## SF3A2, Splicing factor 3a subunit 2, Equus caballus [A0A3Q2H3Z3]

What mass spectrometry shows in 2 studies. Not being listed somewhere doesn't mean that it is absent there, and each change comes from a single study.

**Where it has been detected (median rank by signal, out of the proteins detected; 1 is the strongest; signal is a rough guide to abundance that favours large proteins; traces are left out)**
- endometrium | #1400 of 2000 (1 study)
- common digital extensor tendon | #2700 of 3800 (1 study)
- superficial digital flexor tendon | #3000 of 4600 (1 study)